Title: H2AC25 (H2A.W histone) in Sus scrofa

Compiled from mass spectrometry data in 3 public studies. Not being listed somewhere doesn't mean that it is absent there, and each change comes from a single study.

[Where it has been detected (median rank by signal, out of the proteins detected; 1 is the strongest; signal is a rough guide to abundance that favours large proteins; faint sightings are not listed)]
caudate nucleus: #75 of 5100 (1 study)
cerebral cortex: #1100 of 4600 (1 study)
pancreas: #3900 of 6900 (1 study)
longissimus dorsi muscle: #3500 of 5100 (1 study)

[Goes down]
6 months vs 0 months old, small-body Lijiang pigs — longissimus dorsi muscle of small-body Lijiang pigs — 3× (n=3)